**P20767 – Ig lambda-2 chain C region in Rattus norvegicus**

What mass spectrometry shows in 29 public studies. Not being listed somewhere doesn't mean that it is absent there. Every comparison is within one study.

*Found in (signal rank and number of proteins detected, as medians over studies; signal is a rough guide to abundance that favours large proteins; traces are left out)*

- blood serum | no. 7 of 110 (1 study)
- urine | no. 39 of 1900 (1 study)
- periodontal ligament | no. 78 of 600 (1 study)
- cerebrospinal fluid | no. 92 of 730 (2 studies, 57 to 130)
- blood plasma | no. 56 of 190 (1 study)
- saliva | no. 93 of 360 (1 study)
- bronchoalveolar lavage fluid | no. 180 of 470 (1 study)
- plantaris muscle | no. 380 of 1100 (1 study)
- heart | no. 840 of 4200 (5 studies, 660 to 4200)
- cochlea | no. 580 of 2000 (1 study)
- liver | no. 1200 of 3100 (4 studies, 900 to 1400)
- prostate | no. 1400 of 3900 (1 study)
- spleen | no. 1200 of 2600 (1 study)
- biotube graft | no. 900 of 1600 (1 study)
- colon | no. 990 of 1800 (1 study)
- kidney | no. 2100 of 7300 (3 studies, 980 to 3500)
- thymus | no. 1800 of 3800 (1 study)
- ovary | no. 1600 of 2400 (1 study)
- lung | no. 1800 of 2700 (1 study)
- medial prefrontal cortex | no. 2400 of 4500 (1 study)
- heart left ventricle | no. 2700 of 3900 (1 study)

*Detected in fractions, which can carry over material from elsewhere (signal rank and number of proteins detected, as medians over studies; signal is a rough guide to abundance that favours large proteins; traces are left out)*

- urine, extracellular vesicles | no. 50 of 410 (1 study)

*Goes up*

- heart tissue of rats; 15 days vs day of myocardial infarction, untreated: quantified only in MI day 15 (n=3)

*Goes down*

- blood serum of adult rats; Walker 256 tumour-bearing vs healthy control, both sedentary: 2.9x (n=5)
- hearts of young Sprague-Dawley rats, males and females pooled; doxorubicin vs saline: 2x (n=6)
- liver of rats; ZSF1 obese HFpEF vs WKY control: 2.5x (n=5)

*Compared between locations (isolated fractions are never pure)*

- femoral bone tissue of rats; defect callus with scaffold vs contralateral bone, non-diabetic rats, 21 days: 1.4x higher (n=4)
- femoral bone tissue of rats; defect callus with scaffold vs contralateral bone, diabetic rats, 21 days: 1.5x higher (n=4)
- Rattus norvegicus; skeletal muscle vs heart: 2.3x lower (n=8, technical repeats)
- Rattus norvegicus; testis vs liver, both fresh frozen: 2.6x higher (n=4)